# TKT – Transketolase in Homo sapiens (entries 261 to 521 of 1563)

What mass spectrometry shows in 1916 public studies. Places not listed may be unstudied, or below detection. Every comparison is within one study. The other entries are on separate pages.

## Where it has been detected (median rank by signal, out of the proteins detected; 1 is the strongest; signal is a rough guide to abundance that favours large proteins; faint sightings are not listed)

• BT12 cells: #47 of 2400 (1 study)
• HSB-2 cells: #56 of 3300 (1 study)
• giant cell tumor of bone cells: #82 of 7000 (1 study)
• hCMEC/D3 cells: #72 of 5500 (2 studies, 25 to 120)
• Hs 578T cells: #74 of 5600 (2 studies, 35 to 110)
• ovarian carcinoma: #65 of 4400 (1 study)
• HAP1 cells: #82 of 7000 (12 studies, middle half 64 to 120)
• WPMY-1 cells: #55 of 3100 (1 study)
• iPSC-derived astrocytes: #82 of 6800 (4 studies, 35 to 460)
• C-28/I2 cells: #62 of 3800 (1 study)
• iPSC-derived microglia: #70 of 4800 (4 studies, 30 to 180)
• BT40 cells: #69 of 4600 (1 study)
• aortic endothelial cells: #80 of 6100 (2 studies, 73 to 87)
• gingival crevicular fluid (Homo sapiens with microbial community): #51 of 2500 (1 study)
• iPSC-derived podocytes: #60 of 3400 (1 study)
• cerebral organoids: #76 of 5400 (9 studies, middle half 58 to 180)
• pancreas: #53 of 2600 (7 studies, 15 to 81)
• MCF10A cells: #61 of 3400 (11 studies, middle half 36 to 100)
• AC16 cells (Homo sapiens with Severe acute respiratory syndrome coronavirus 2): #69 of 4400 (1 study)
• PC-3 cells: #80 of 5800 (10 studies, middle half 50 to 150)
• valve interstitial cells: #91 of 7600 (1 study)
• HFFF-TERT fibroblasts (Homo sapiens with Vaccinia virus): #88 of 6900 (2 studies, 71 to 100)
• SeAx cells: #62 of 3500 (1 study)
• colorectal cancer organoids: #72 of 4600 (4 studies, 37 to 120)
• PNT1A cells: #77 of 5300 (1 study)
• DAOY cells: #82 of 5900 (2 studies, 27 to 140)
• Capan-2 cells: #52 of 2400 (3 studies, 35 to 58)
• HFFF-TERT fibroblasts: #88 of 6900 (2 studies, 69 to 110)
• SCC61 cells: #61 of 3300 (1 study)
• RPMI-8226 cells: #74 of 4900 (3 studies, 40 to 240)
• gastric cancer cell lines: #92 of 7500 (1 study)
• skin-derived mast cells: #68 of 4100 (1 study)
• NUGC cells: #51 of 2200 (1 study)
• memory T cells: #80 of 5500 (1 study)
• bone marrow mesenchymal stem cells: #68 of 4000 (3 studies, 58 to 180)
• KYSE-270 cells: #98 of 8300 (1 study)
• cartilage chondrocytes: #60 of 3100 (1 study)
• dental pulp stem cells: #72 of 4400 (1 study)
• brainstem organoids: #60 of 3000 (1 study)
• brain endothelial cells: #100 of 8500 (1 study)
• regulatory T cells: #61 of 3100 (1 study)
• metastatic tumor: #50 of 2100 (1 study)
• HFF-1 cells: #76 of 4700 (4 studies, 49 to 120)
• Jurkat cells: #78 of 5000 (20 studies, middle half 51 to 120)
• iPSC-derived cardiomyocyte differentiation culture: #73 of 4400 (1 study)
• cortical organoids: #77 of 4800 (5 studies, 41 to 160)
• pancreatic islets: #76 of 4700 (3 studies, 38 to 100)
• PEER cells: #65 of 3400 (1 study)
• lymph node perfusate: #43 of 1500 (1 study)
• meibomian gland carcinoma cells: #69 of 3800 (1 study)
• lens: #34 of 880 (2 studies, 24 to 43)
• CD4+ CAR-T cells: #81 of 5100 (1 study)
• epithelium overlying fibroblastic foci: #57 of 2500 (1 study)
• Panc 10.05 cells: #84 of 5500 (1 study)
• bone marrow stromal stem cells: #69 of 3700 (1 study)
• Calu-3 cells: #99 of 7400 (2 studies, 66 to 130)
• CA1 region of hippocampus: #84 of 5300 (1 study)
• prostate cancer organoids: #97 of 7100 (1 study)
• urothelial cells: #100 of 7500 (1 study)
• limbal epithelial stem cells: #74 of 4100 (1 study)
• MDA-MB-435 cells: #52 of 2000 (1 study)
• epidermis of skin equivalent: #70 of 3700 (1 study)
• synovial membrane: #97 of 7000 (1 study)
• renal proximal tubular epithelial cells: #100 of 7500 (1 study)
• urothelial cells (Homo sapiens with BK polyomavirus): #100 of 7500 (1 study)
• HK-2 cells (Homo sapiens with Severe acute respiratory syndrome coronavirus 2): #77 of 4300 (1 study)
• SNU-387 cells: #93 of 6300 (2 studies, 73 to 110)
• hepatic progenitor cells: #68 of 3400 (1 study)
• H441 cells: #100 of 7600 (3 studies, 83 to 100)
• keratinocytes: #75 of 4100 (6 studies, 40 to 120)
• acute myeloid leukemia cells: #77 of 4300 (1 study)
• lung endothelial cells: #110 of 8500 (1 study)
• BLM cells: #100 of 7700 (1 study)
• A431 cells: #93 of 6200 (4 studies, 27 to 150)
• bone marrow: #74 of 3800 (2 studies, 37 to 110)
• SK-N-BE(2) cells: #96 of 6600 (2 studies, 42 to 150)
• hTERT RPE-1 cells: #100 of 7100 (3 studies, 63 to 140)
• BJ fibroblasts: #60 of 2500 (1 study)
• Caco-2 cells: #81 of 4500 (7 studies, 52 to 96)
• BPH1 cells: #48 of 1600 (1 study)
• NT2 cells: #94 of 6100 (2 studies, 49 to 140)
• cerebellum: #74 of 3700 (5 studies, 35 to 300)
• EBC-1 cells: #86 of 5000 (2 studies, 72 to 99)
• endothelial cells: #62 of 2700 (2 studies, 60 to 65)
• hESC-derived organoids: #100 of 7200 (1 study)
• AsPC-1 cells: #77 of 4000 (3 studies, 30 to 82)
• skin fibroblasts: #76 of 3900 (10 studies, middle half 42 to 160)
• CHME3 cells: #75 of 3800 (1 study)
• SUIT-2.028 cells: #51 of 1700 (1 study)
• H292 cells: #50 of 1700 (1 study)
• renal proximal tubular epithelial cells (Homo sapiens with BK polyomavirus): #110 of 7500 (1 study)
• iPSC-derived neuronal cells: #110 of 7600 (1 study)
• olfactory bulb: #68 of 3000 (2 studies, 60 to 75)
• BxPC-3 cells: #66 of 2800 (4 studies, 63 to 72)
• ABC-1 cells: #71 of 3300 (1 study)
• leukemic stem/progenitor cells: #110 of 7800 (1 study)
• entorhinal cortex: #86 of 4800 (1 study)
• SiHa cells: #47 of 1400 (1 study)
• honeycomb cyst airway: #74 of 3500 (1 study)
• dermal lymphatic endothelial cells: #85 of 4600 (1 study)
• SK-OV-3 cells: #73 of 3400 (6 studies, 34 to 390)
• PC-3 and PC-3M cells: #64 of 2600 (1 study)
• iPSC-derived dopaminergic neurons: #120 of 8800 (1 study)
• HFF-1 cells (Homo sapiens with Monkeypox virus): #69 of 3000 (1 study)
• neural progenitor cells: #95 of 5700 (5 studies, 55 to 190)
• fibroblasts (Homo sapiens with Human betaherpesvirus 5): #100 of 6900 (1 study)
• OCI-AML3 cells: #83 of 4300 (3 studies, 43 to 110)
• RERF-LC-KJ cells: #72 of 3300 (1 study)
• liver endothelial cells: #120 of 8400 (1 study)
• cardiac endothelial cells: #120 of 8400 (1 study)
• lung adenocarcinoma cells: #95 of 5600 (3 studies, 47 to 1300)
• AMO-1 cells: #80 of 3900 (2 studies, 52 to 110)
• white blood cells: #58 of 2100 (2 studies, 36 to 81)
• Patu-T cells: #67 of 2800 (1 study)
• gingival crevicular fluid: #38 of 880 (1 study)
• exocrine pancreas: #98 of 5800 (2 studies, 44 to 150)
• luminal progenitor cells: #98 of 5800 (1 study)
• umbilical vein endothelial cells: #82 of 4100 (6 studies, 40 to 170)
• MOLM-13 cells: #90 of 4800 (4 studies, 27 to 460)
• Ishikawa cells: #94 of 5400 (2 studies, 45 to 140)
• colon cancer cells: #100 of 6100 (1 study)
• QH cells: #77 of 3500 (1 study)
• U1 cells (Homo sapiens with Human immunodeficiency virus 1): #100 of 6400 (1 study)
• 3D bone model: #75 of 3300 (1 study)
• TT cells: #120 of 8100 (1 study)
• SU.86.86 cells: #120 of 7900 (1 study)
• HPAC cells: #64 of 2400 (3 studies, 51 to 83)
• SNU-C5 cells (Homo sapiens with Escherichia coli): #120 of 9100 (1 study)
• HUVEC-CS cells: #100 of 5900 (1 study)
• perirhinal cortex: #92 of 4900 (1 study)
• pancreatic cancer cells: #100 of 6300 (3 studies, 88 to 370)
• articular chondrocytes: #83 of 4000 (2 studies, 60 to 110)
• small airway: #68 of 2600 (1 study)
• pancreatic stellate cells: #68 of 2600 (2 studies, 25 to 110)
• MV4-11 cells: #110 of 6300 (6 studies, 36 to 200)
• SW1990 cells: #110 of 7000 (1 study)
• LNCaP-abl cells: #58 of 1900 (1 study)
• SW480 cells: #110 of 6500 (9 studies, middle half 99 to 130)
• oral squamous cell carcinoma: #91 of 4600 (1 study)
• bladder cancer cell lines: #94 of 4900 (1 study)
• imBMEP-A cells: #80 of 3500 (1 study)
• SUP-T1 cells: #70 of 2700 (2 studies, 70 to 71)
• HFFF-TERT fibroblasts (Homo sapiens with Human betaherpesvirus 5): #110 of 7000 (2 studies, 98 to 130)
• JHOC-5 cells: #110 of 6900 (2 studies, 100 to 120)
• MM.1S cells: #100 of 5600 (8 studies, middle half 81 to 130)
• HGEK-16 gingival keratinocytes (Homo sapiens with Aggregatibacter aphrophilus): #79 of 3300 (1 study)
• ECRF24 cells: #79 of 3300 (1 study)
• NCH82 cells: #70 of 2600 (1 study)
• iPSC-derived macrophages: #92 of 4500 (4 studies, 79 to 280)
• 293T cells (Homo sapiens with Severe acute respiratory syndrome coronavirus 2): #120 of 7600 (1 study)
• MRC-5 cells: #82 of 3500 (3 studies, 48 to 130)
• KBM-7 cells: #120 of 7500 (1 study)
• leukocytes: #41 of 880 (1 study)
• glioblastoma stem cells: #76 of 2900 (2 studies, 9 to 140)
• pancreatic ductal adenocarcinoma cells: #53 of 1400 (1 study)
• cancer-associated fibroblasts: #110 of 6700 (2 studies, 100 to 130)
• cholangiocytes: #120 of 7500 (1 study)
• adipocytes: #86 of 3700 (2 studies, 46 to 120)
• A1847 cells: #93 of 4400 (1 study)
• trophectoderm stem cells: #77 of 3000 (1 study)
• kidney endothelial cells: #130 of 8500 (1 study)
• embryoid bodies: #120 of 7200 (1 study)
• HEK293T cells (Homo sapiens with Human immunodeficiency virus 1): #40 of 800 (1 study)
• bone marrow plasma cells: #100 of 4900 (2 studies, 65 to 140)
• cultured breast cell line: #120 of 6900 (1 study)
• thyroid gland: #90 of 4000 (3 studies, 51 to 170)
• Huh7 cells (Homo sapiens with SARS coronavirus): #120 of 6500 (1 study)
• Merkel cell carcinoma xenograft tumor (Homo sapiens with Mus musculus): #150 of 11000 (1 study)
• SK-MEL-147 cells: #130 of 8000 (1 study)
• BEAS-2B cells: #72 of 2500 (3 studies, 22 to 180)
• SQ20B cells: #82 of 3200 (1 study)
• SNU-C5 cells: #130 of 8000 (1 study)
• mobilized peripheral blood CD34+ cells: #130 of 8300 (1 study)
• dermal fibroblasts: #110 of 5300 (10 studies, middle half 66 to 160)
• brainstem: #92 of 4000 (1 study)
• T-REx-293 cells: #120 of 7100 (2 studies)
• dorsolateral prefrontal cortex: #78 of 2800 (1 study)
• hippocampal graft (Homo sapiens with Mus musculus): #130 of 7600 (1 study)
• monocyte-derived macrophages: #86 of 3400 (11 studies, middle half 56 to 120)
• subcutaneous adipose tissue: #82 of 3100 (4 studies, 16 to 110)
• MOLT-16 cells: #85 of 3400 (1 study)
• hepatocyte-like cells: #84 of 3300 (1 study)
• KGN cells: #94 of 4100 (3 studies, 76 to 150)
• neural stem cell spheroids: #76 of 2600 (1 study)
• glioblastoma: #86 of 3400 (8 studies, middle half 36 to 100)
• MelJuSo cells: #100 of 5000 (2 studies, 51 to 160)
• CD8+ T cells: #72 of 2400 (4 studies, 47 to 190)
• MIA PaCa-2 cells: #110 of 5100 (13 studies, middle half 68 to 150)
• T47D cells: #97 of 4300 (8 studies, middle half 92 to 110)
• CFPAC-1 cells: #70 of 2200 (2 studies, 69 to 70)
• hippocampus: #96 of 4100 (4 studies, 69 to 160)
• SD-1 cells: #110 of 5700 (1 study)
• MCF7-TR cells: #54 of 1300 (1 study)
• T24 cells: #100 of 4400 (4 studies, 25 to 430)
• liver microtissues: #55 of 1300 (1 study)
• astrocytes: #96 of 4000 (3 studies, 71 to 200)
• NCI-H1650 cells: #88 of 3300 (1 study)
• pancreatic tumor: #110 of 5100 (4 studies, 97 to 140)
• LUHMES cells: #100 of 4700 (2 studies, 57 to 150)
• RKO cells: #110 of 5200 (9 studies, middle half 99 to 250)
• H226 cells: #86 of 3100 (1 study)
• blood outgrowth endothelial cells: #140 of 8300 (1 study)
• coronary artery smooth muscle cells: #92 of 3600 (2 studies, 80 to 100)
• SK-N-SH cells (Homo sapiens with Severe acute respiratory syndrome coronavirus 2): #100 of 4600 (1 study)
• colorectal tumor: #98 of 4000 (5 studies, 61 to 240)
• pheochromocytoma cells: #93 of 3600 (1 study)
• QBI-293 cells: #130 of 7000 (1 study)
• HGEK-16 gingival keratinocytes (Homo sapiens with Aggregatibacter actinomycetemcomitans): #89 of 3300 (1 study)
• cultured adipocytes: #120 of 6000 (1 study)
• VM-Cub-1 cells: #76 of 2400 (1 study)
• fibroblasts (Homo sapiens with Murine respirovirus): #130 of 7300 (1 study)
• cardiac fibroblasts: #88 of 3200 (2 studies, 42 to 130)
• BeWo b30 cells: #99 of 4000 (1 study)
• HGEK-16 gingival keratinocytes: #87 of 3100 (1 study)
• medulloblastoma: #140 of 7700 (2 studies, 130 to 140)
• SW1710 cells: #79 of 2500 (1 study)
• ACHN cells: #92 of 3400 (1 study)
• mammary epithelial and breast cancer cell lines: #100 of 4300 (1 study)
• JSQ-3 cells: #90 of 3300 (1 study)
• KCNR cells: #150 of 8700 (1 study)
• 3D intestinal model: #52 of 1100 (1 study)
• OE33 cells: #110 of 4600 (2 studies, 96 to 120)
• HGEK-16 gingival keratinocytes (Homo sapiens with Aggregatibacter aphrophilus with Aggregatibacter actinomycetemcomitans): #92 of 3300 (1 study)
• SEM cells: #140 of 8100 (1 study)
• KKU-100 cells: #18 of 130 (1 study)
• PANC-1 cells: #120 of 5300 (9 studies, middle half 85 to 280)
• glioblastoma tumor: #90 of 3100 (1 study)
• retina: #100 of 4100 (2 studies, 46 to 160)
• Huh7 xenograft tumor (Homo sapiens with Mus musculus): #110 of 4400 (1 study)
• THP-1 cells: #110 of 4400 (20 studies, middle half 64 to 180)
• iPSC-derived cardiac cells: #130 of 6800 (1 study)
• visceral adipose tissue: #77 of 2300 (3 studies, 18 to 90)
• HUVEC: #130 of 6000 (7 studies, 36 to 260)
• AC16 cells: #130 of 6500 (2 studies, 120 to 140)
• THP-1 cells (Homo sapiens with Semliki Forest virus): #110 of 4900 (1 study)
• HCA2 fibroblasts: #72 of 2000 (1 study)
• T2 cells: #110 of 4700 (1 study)
• dermal microvascular endothelial cells: #130 of 6700 (2 studies, 120 to 150)
• upper respiratory tract swabs (Homo sapiens with Severe acute respiratory syndrome coronavirus 2): #57 of 1200 (1 study)
• ascending colon: #78 of 2300 (1 study)
• lung: #91 of 3100 (11 studies, middle half 60 to 140)
• brain organoids (Homo sapiens with Oropouche virus): #120 of 5200 (1 study)
• intestinal organoid monolayers (Homo sapiens with microbial community): #130 of 6300 (1 study)
• testicular peritubular cells: #84 of 2600 (2 studies, 60 to 110)
• breast tumor: #94 of 3200 (9 studies, middle half 84 to 110)
• OVCAR-8 cells: #130 of 6000 (3 studies, 120 to 140)
• A673 cells: #130 of 5900 (2 studies, 82 to 180)
• medulloblastoma tumor: #150 of 8300 (1 study)
• HPAF-II cells: #87 of 2700 (3 studies, 80 to 160)
• MRC-5 cells (Homo sapiens with Simian adenovirus Y25 with Severe acute respiratory syndrome coronavirus 2): #130 of 5900 (1 study)
• Hs68 cells: #57 of 1200 (1 study)
• MAST109 cells: #160 of 8700 (1 study)
• HMC3 cells: #150 of 8100 (2 studies, 34 to 270)
• iPSC-derived neural cells: #150 of 8300 (1 study)
• SW48 cells: #98 of 3400 (1 study)
• U-87 MG cells: #120 of 5200 (4 studies, 65 to 200)
• SK-N-SH cells (Homo sapiens with West Nile virus): #96 of 3200 (1 study)
• MEG-01 cells: #150 of 7300 (2 studies, 140 to 150)
• pluripotent stem cell-derived neurons: #110 of 4100 (1 study)
• SK-N-SH cells: #99 of 3300 (1 study)
• TIG-3 cells: #140 of 6700 (1 study)